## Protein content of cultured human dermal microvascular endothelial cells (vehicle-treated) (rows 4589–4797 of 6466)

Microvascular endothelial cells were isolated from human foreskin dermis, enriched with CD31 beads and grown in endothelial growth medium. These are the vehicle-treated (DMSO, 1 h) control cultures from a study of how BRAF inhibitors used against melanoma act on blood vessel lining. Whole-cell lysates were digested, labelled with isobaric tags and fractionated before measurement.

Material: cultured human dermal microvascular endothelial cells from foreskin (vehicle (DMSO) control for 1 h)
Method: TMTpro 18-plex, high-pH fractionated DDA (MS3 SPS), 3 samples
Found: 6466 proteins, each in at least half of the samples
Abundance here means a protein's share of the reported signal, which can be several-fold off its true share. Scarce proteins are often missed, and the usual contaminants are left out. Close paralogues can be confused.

Gene name	Amount (ppm)
MRPS12	29
STIM2	29
APPL2	29
RABEPK	29
CDC42EP1	29
TMEM47	29
COQ8B	29
AGA	29
ABT1	29
VTI1B	29
RBMS1	29
FOXRED1	29
KRT8	29
EFR3A	29
ARL4A	29
MIX23	29
NCK2	29
FECH	29
FRMD4A	29
MED6	29
KNOP1	28
TDRD7	28
SPAG1	28
CPQ	28
GFM2	28
PTRH1	28
FAM171A1	28
PNPLA8	28
HACL1	28
MORF4L1	28
MT-ND2	28
NAA20	28
ACOT8	28
MRPL43	28
RAC2	28
GAB2	28
SMG5	28
PAAF1	28
UIMC1	28
COX7C	28
CLDND1	28
ISG20	28
CDK5	28
ABCG2	28
PITPNM2	28
MAPK8	28
WWC2	28
GALNS	28
CHMP1B	28
RPL28	28
SLU7	28
GEMIN8	28
ADI1	28
SPIN1	28
PGGT1B	28
ARMC1	28
SH3BP5	28
COA6	28
DPH1	28
TRAM2	28
RTL8A	28
ERI1	28
FAM177A1	28
POLR2H	28
SNX27	28
BRK1	28
DAB2IP	28
NT5C	28
METTL1	28
MARK3	28
RBM7	28
RHBDF2	28
POLD2	28
TJAP1	28
ARHGAP21	28
NUP43	28
OSBPL6	28
IFITM3	28
CCNH	28
TIMM23	27
KCTD15	27
MED28	27
ZFAND1	27
NT5C3B	27
SCAMP4	27
MANBAL	27
TCP11L1	27
GNPTG	27
TRA2A	27
ANLN	27
AKAP11	27
GATC	27
FLI1	27
SCAMP3	27
ISG20L2	27
AARSD1	27
PELI2	27
CDKN2C	27
DLGAP5	27
FAM136A	27
USE1	27
IP6K1	27
MID1	27
SEC61B	27
POLE	27
GDAP2	27
MICALL2	27
PI4K2B	27
HELZ	27
PEX2	27
IQSEC1	27
ABL1	27
ARHGAP24	27
DCAF16	27
KHNYN	27
MBNL2	27
SLC29A1	27
CALCRL	27
SORBS3	27
PPP6R1	27
PPM1B	27
APOO	27
PATL1	27
PPHLN1	27
NME4	27
ST6GAL1	27
NRCAM	27
GPR107	27
TAF6L	27
APBB2	27
PDCL3	27
CHPF2	27
CYFIP2	26
SECISBP2L	26
TBP	26
SBF2	26
NCAPG2	26
SUMF1	26
TAF6	26
GPCPD1	26
AGPAT4	26
USP28	26
AP4B1	26
CHMP3	26
AP4S1	26
UBE2L6	26
SDHC	26
CTSF	26
ABRAXAS1	26
TADA3	26
PRC1	26
AQP1	26
AAAS	26
GSPT2	26
ZEB1	26
RFX1	26
TNIK	26
SULT1A1	26
R3HDM4	26
COX7A2L	26
PIKFYVE	26
MTMR9	26
DGUOK	26
BAG4	26
CSNK1G3	26
VTI1A	26
HAUS8	26
CCDC186	26
DAPK1	26
PTPN2	26
RHOB	26
STXBP5	26
HPS3	26
MRPS11	26
NUDT1	26
TPX2	26
MCTP1	26
CCNB1	26
PLSCR3	26
ARRB2	26
ENPP4	26
MRPS18A	26
BLTP3A	26
PAFAH1B2	26
MRPL4	25
SMYD3	25
C19orf25	25
SAR1B	25
NBEAL2	25
PLIN2	25
HTRA2	25
NSUN4	25
ERCC5	25
FOSL2	25
CDC123	25
SELENOS	25
FKBP1A	25
M6PR	25
KIAA0319L	25
F8A1	25
B4GALT1	25
MICU2	25
ACOT11	25
CHKB	25
FBXO28	25
COMMD2	25
RELL1	25
ALG8	25
RECK	25